## Garnl3, GTPase-activating Rap/Ran-GAP domain-like protein 3, Mus musculus

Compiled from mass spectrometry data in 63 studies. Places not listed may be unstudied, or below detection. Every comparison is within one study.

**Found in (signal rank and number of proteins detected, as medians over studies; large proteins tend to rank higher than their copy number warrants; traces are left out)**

• primary neurons; #1400 of 9200 (1 study)
• thalamus; #2600 of 8800 (1 study)
• mini-oocytes; #2400 of 6000 (1 study)
• prefrontal cortex; #2600 of 6200 (3 studies, 2000 to 3700)
• midbrain; #2700 of 5100 (1 study)
• peritoneal macrophages; #3100 of 6800 (1 study)
• striatum; #3300 of 7200 (4 studies, 2500 to 3500)
• testis; #3600 of 7800 (4 studies, 2100 to 4300)
• round spermatids; #3700 of 7000 (1 study)
• cerebellum; #3500 of 6300 (6 studies, 1900 to 4300)
• spermatocytes; #3700 of 7000 (1 study)
• brain; #3800 of 6600 (19 studies, middle half 3000 to 4100)
• cerebral cortex; #3900 of 6800 (7 studies, 2300 to 4500)
• hypothalamus; #4000 of 7100 (2 studies, 3900 to 4100)
• nucleus accumbens; #3700 of 5400 (1 study)
• podocytes; #4300 of 7400 (1 study)
• dorsal root ganglion; #4800 of 8800 (2 studies, 4100 to 5500)
• microglia; #4100 of 6200 (1 study)
• hippocampal neurons; #4400 of 7300 (2 studies, 3500 to 5400)
• NIH-3T3 cells; #3900 of 5700 (1 study)
• hippocampus; #4500 of 7000 (6 studies, 2500 to 4900)
• liver; #5100 of 8800 (2 studies, 3400 to 6800)
• kidney; #7200 of 11000 (1 study)

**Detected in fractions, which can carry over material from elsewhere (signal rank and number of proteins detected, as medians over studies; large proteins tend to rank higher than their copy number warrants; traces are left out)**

• cerebral cortex, synaptoneurosomes; #2200 of 8600 (1 study)

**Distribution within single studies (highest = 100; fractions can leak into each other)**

• brain 100, liver 22, kidney 19
• cerebellum 100, striatum 100, frontal cortex 91, tectum 78, down to hippocampus 50

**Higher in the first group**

• sorted male germ cells from mouse testis; zygotene vs leptotene spermatocytes: 1.8-fold (n=3)

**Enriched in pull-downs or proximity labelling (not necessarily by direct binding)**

• streptavidin pull-downs of TurboID-biotinylated proteins from mouse N2a neuroblastoma cells stably expressing TurboID, labelled with 50 µM biotin for 30 min; BIN1 isoform 1-TurboID vs cytosolic TurboID proximity labeling: 2-fold (n=3)

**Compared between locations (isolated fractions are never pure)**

• Mus musculus; kidney vs brain: 5.4-fold lower (n=2)
• Mus musculus; liver vs brain: 4.6-fold lower (n=2)

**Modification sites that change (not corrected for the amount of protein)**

• S449 phosphorylation (Q3V0G7): mouse 3T3-L1 adipocytes differentiated in culture; dexamethasone vs untreated, both insulin-stimulated: 2.4-fold lower (n=4)
• S449 phosphorylation (Q3V0G7): mouse 3T3-L1 adipocytes differentiated in culture; antimycin A vs untreated, both insulin-stimulated: 1.9-fold higher (n=4)
• S449 phosphorylation (Q3V0G7): cultured hippocampal neurons from mouse embryos (DIV21); high KCl (56 mM, 5 min) vs low KCl (5.6 mM, 5 min): 1.6-fold higher (n=4)
• S893 phosphorylation (Q3V0G7): cultured hippocampal neurons from mouse embryos (DIV21); high KCl (56 mM, 5 min) vs low KCl (5.6 mM, 5 min): 1.7-fold lower (n=4)